# CLPT2 ATP-dependent Clp protease ATP-binding subunit CLPT2, chloroplastic, Arabidopsis thaliana [Q8GW78]

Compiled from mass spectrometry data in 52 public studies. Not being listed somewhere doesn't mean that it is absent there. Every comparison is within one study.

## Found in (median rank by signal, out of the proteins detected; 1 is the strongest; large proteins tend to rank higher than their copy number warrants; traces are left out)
- rosette; no. 580 of 3800 (3 studies, 350 to 790)
- whole plant; no. 680 of 4600 (5 studies, 300 to 1400)
- seedling; no. 730 of 3800 (17 studies, middle half 630 to 1200)
- seedling (Arabidopsis thaliana with Actinacidiphila cocklensis); no. 600 of 2400 (1 study)
- leaf; no. 650 of 2500 (15 studies, middle half 500 to 970)
- seedling (Arabidopsis thaliana with Actinacidiphila bryophytorum); no. 680 of 2400 (1 study)
- shoot; no. 1000 of 4400 (5 studies, 530 to 2300)
- seed; no. 1700 of 7800 (1 study)
- dry seed; no. 1500 of 2800 (1 study)
- cultured cells; no. 1900 of 3500 (3 studies, 1900 to 2700)
- leaf epidermis (Arabidopsis thaliana with Fusarium graminearum); no. 2000 of 3600 (1 study)
- root; no. 2900 of 6600 (3 studies, 2400 to 3200)
- cell suspension culture; no. 2700 of 4800 (1 study)

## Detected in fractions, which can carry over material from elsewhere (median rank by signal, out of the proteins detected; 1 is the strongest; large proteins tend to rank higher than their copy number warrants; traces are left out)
- seed, polysomes; no. 1500 of 5300 (1 study)
- seed, monosomes; no. 1800 of 6300 (1 study)

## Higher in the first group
- 72 h vs 48 h after imbibition — seeds of Arabidopsis thaliana Col-0 — 2.6-fold (n=3)
- 24 h white light vs 0 h (etiolated) — whole seedlings of Arabidopsis thaliana Col-0 grown 3 days in the dark — 1.7-fold (n=3)
- 48 h white light vs 0 h (etiolated) — whole seedlings of Arabidopsis thaliana Col-0 grown 3 days in the dark — 1.9-fold (n=3)
- 72 h white light vs 0 h (etiolated) — whole seedlings of Arabidopsis thaliana Col-0 grown 3 days in the dark — 1.9-fold (n=3)
- 96 h white light vs 0 h (etiolated) — whole seedlings of Arabidopsis thaliana Col-0 grown 3 days in the dark — 1.8-fold (n=3)

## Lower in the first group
- Cvi-0 vs Col-0, imbibed seeds, monosomal fraction — seeds of Arabidopsis thaliana accession Cvi-0 vs seeds of Arabidopsis thaliana accession Col-0 — 2.2-fold (n=3)
- lincomycin vs untreated, in Col-0 — 6-day-old Arabidopsis thaliana Col-0 seedlings — 2.5-fold (n=3)